LEU4 – 2-isopropylmalate synthase, Saccharomyces cerevisiae

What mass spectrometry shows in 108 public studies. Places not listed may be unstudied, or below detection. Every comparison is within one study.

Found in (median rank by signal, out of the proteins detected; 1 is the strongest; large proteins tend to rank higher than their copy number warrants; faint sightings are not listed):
  cultured cells  rank 250 of 2800 (89 studies, middle half 190 to 360)
  colonies  rank 340 of 2500 (1 study)
  yeast bread (Triticum aestivum with Saccharomyces cerevisiae)  rank 280 of 1400 (1 study)
  meiotic cells  rank 470 of 2600 (1 study)

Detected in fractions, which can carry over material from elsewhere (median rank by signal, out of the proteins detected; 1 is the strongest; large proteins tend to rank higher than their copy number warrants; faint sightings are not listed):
  cultured cells, mitochondria  rank 46 of 2600 (7 studies, 20 to 320)
  cultured cells, 3,000 g pellet  rank 130 of 3900 (1 study)
  cultured cells, 1,000 g pellet  rank 140 of 3900 (1 study)
  cultured cells, nucleus  rank 270 of 3400 (2 studies, 250 to 300)
  cultured cells, soluble fraction  rank 250 of 2200 (4 studies, 140 to 310)
  cultured cells, 6,000 g pellet  rank 330 of 4000 (1 study)
  cultured cells, insoluble fraction  rank 470 of 2800 (1 study)
  cultured cells, chromatin  rank 630 of 4300 (2 studies, 430 to 830)
  cultured cells, vacuoles  rank 550 of 2000 (2 studies, 500 to 600)
  cultured cells, vacuolar membrane  rank 620 of 2600 (1 study)

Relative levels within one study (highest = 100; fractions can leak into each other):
  fractions of cultured cells: whole 100, crude membranes 17, carbonate-washed membranes 14, ER membranes, Rtn1 immunoisolation 8
  fractions of cultured cells: 3,000 g pellet 100, 1,000 g pellet 91, 6,000 g pellet 25, cytosol 1, down to 12,000 g pellet 1

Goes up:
  ymr1∆ inp53∆ mutant Saccharomyces cerevisiae cells | tryptophan-lacking vs tryptophan-containing medium, both in hydroxyurea | 1.7× (n=3)
  clarified lysate of Saccharomyces cerevisiae BY4742 cells from log-phase culture | desiccated and rehydrated soluble fraction vs total lysate | 1.7× (n=3)
  Saccharomyces cerevisiae cells | ethanol vs glucose as carbon source, wild type | 1.7× (n=4)
  whole cells of Saccharomyces cerevisiae strain BY4741 | oleate vs glucose as carbon source | 1.7× (n=4)

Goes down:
  Saccharomyces cerevisiae chemostat cultures at dilution rate 0.2 per hour | nitrogen limitation (C/N 30) vs carbon limitation | 2.1× (n=2)
  Saccharomyces cerevisiae chemostat cultures at dilution rate 0.2 per hour | nitrogen limitation (C/N 50) vs carbon limitation | 2.2× (n=2)
  Saccharomyces cerevisiae bioethanol strain Ethanol Red grown in anaerobic glucose-limited chemostats | 12 °C vs 30 °C | 3.8× (n=3)
  sucrose gradient fractions of formaldehyde-crosslinked cytoplasmic extracts from Saccharomyces cerevisiae BY4741 cells | 0.45 mM H2O2 (15 min) vs untreated, monosome fraction | 2.6× (n=4)
  sucrose gradient fractions of formaldehyde-crosslinked cytoplasmic extracts from Saccharomyces cerevisiae BY4741 cells | 10 mM 3-AT (15 min) vs untreated, monosome fraction | 3.1× (n=4)
  Saccharomyces cerevisiae W303-derived yeast cells | atg13 pho81 double deletion vs wild type, both under nitrogen starvation | 1.6× (n=3)
  mitochondria isolated from Saccharomyces cerevisiae YPH499 cells | 37 °C vs 23 °C in wild type | 2.2× (n=4)

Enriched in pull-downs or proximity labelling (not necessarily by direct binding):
  GFP-Trap pull-downs from baker's yeast cells | Utp18-GFP pull-down vs GFP alone, both with empty vector | 2.6× (n=4)

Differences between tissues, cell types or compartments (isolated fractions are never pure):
  high-speed sedimentation fractions of cross-linked lysate of Saccharomyces cerevisiae cells expressing Myc-tagged Tpk3 | pellet vs supernatant fraction, unstressed | 11× lower (n=3)